## RPL27A (60S ribosomal protein L27a) in Sus scrofa [F1RGC0]

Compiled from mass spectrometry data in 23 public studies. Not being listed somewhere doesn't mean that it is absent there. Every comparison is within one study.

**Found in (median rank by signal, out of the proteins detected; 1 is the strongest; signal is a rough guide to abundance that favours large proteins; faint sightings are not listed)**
- pituitary gland | #74 of 6400 (1 study)
- pancreas | #100 of 6000 (1 study)
- granulosa cells | #220 of 4300 (1 study)
- cecum | #200 of 3500 (1 study)
- articular cartilage | #94 of 520 (1 study)
- stomach fundus | #210 of 2400 (1 study)
- ileum | #260 of 3300 (1 study)
- proximal colon | #260 of 3500 (1 study)
- jejunum | #260 of 3500 (1 study)
- duodenum | #270 of 3500 (1 study)
- distal colon | #280 of 3200 (1 study)
- liver | #310 of 3700 (2 studies, 130 to 500)
- skeletal muscle | #380 of 3000 (1 study)
- IPEC-J2 cells (Sus scrofa with Salmonella enterica) | #330 of 2100 (1 study)
- heart | #390 of 2400 (1 study)
- jejunum (Sus scrofa domesticus with Porcine epidemic diarrhea virus) | #320 of 1300 (1 study)
- right atrium | #670 of 5200 (1 study)
- IPEC-J2 cells | #490 of 2000 (1 study)
- left atrium | #810 of 5200 (1 study)
- stomach pylorus | #620 of 3000 (1 study)
- left ventricle | #800 of 5000 (1 study)
- right ventricle | #840 of 5000 (1 study)
- lung | #800 of 4200 (2 studies, 190 to 1400)
- jejunum | #460 of 1300 (1 study)
- airway leukocytes | #660 of 2400 (1 study)
- lung | #980 of 4600 (1 study)
- caudate nucleus | #1200 of 5100 (1 study)
- cerebral cortex | #1200 of 4600 (1 study)
- breast | #860 of 2200 (1 study)
- fermented sausage (Sus scrofa with Lactococcus lactis) | #1100 of 1900 (1 study)
- lung upper lobe | #1600 of 2900 (1 study)
- anterior pituitary cells | #2700 of 6400 (1 study)
- lung lower lobe | #2000 of 3200 (1 study)
- endometrium | #3200 of 5100 (1 study)

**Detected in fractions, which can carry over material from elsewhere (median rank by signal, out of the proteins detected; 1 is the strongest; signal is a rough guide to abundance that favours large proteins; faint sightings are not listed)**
- liver, microsomes | #42 of 1800 (1 study)
- stomach, decellularized extracellular matrix | #85 of 310 (1 study)
- small intestine, extracellular matrix | #130 of 700 (1 study)
- small intestine, decellularized extracellular matrix | #89 of 320 (1 study)
- breast, decellularized extracellular matrix | #370 of 1300 (1 study)